== NADH:ubiquinone oxidoreductase subunit S6 (NDUFS6), Macaca mulatta [A0A5F7ZIW4] ==

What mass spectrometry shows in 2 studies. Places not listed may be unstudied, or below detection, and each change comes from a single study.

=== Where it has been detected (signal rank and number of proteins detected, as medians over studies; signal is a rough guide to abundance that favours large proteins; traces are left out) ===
- primary visual cortex: rank 270 of 1200 (1 study)
- entorhinal cortex: rank 510 of 1300 (1 study)
- dorsolateral prefrontal cortex: rank 500 of 1100 (1 study)

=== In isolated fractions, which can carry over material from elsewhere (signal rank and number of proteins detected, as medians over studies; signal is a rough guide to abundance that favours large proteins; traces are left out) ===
- prefrontal cortex, heat-stable fraction: rank 120 of 1200 (1 study)